## Oryza sativa Trafficking protein particle complex subunit (LOC_Os03g28400)

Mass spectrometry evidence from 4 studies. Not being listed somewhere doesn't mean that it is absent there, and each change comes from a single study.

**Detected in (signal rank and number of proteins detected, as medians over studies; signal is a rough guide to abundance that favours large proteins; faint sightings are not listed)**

anther | #710 of 1700 (1 study)
shoot (Oryza sativa with Rhizoctonia solani) | #2000 of 4300 (1 study)
leaf | #2000 of 4500 (2 studies, 1200 to 2900)
shoot | #2000 of 4300 (1 study)
leaf (Oryza sativa with Magnaporthe oryzae) | #1600 of 2300 (1 study)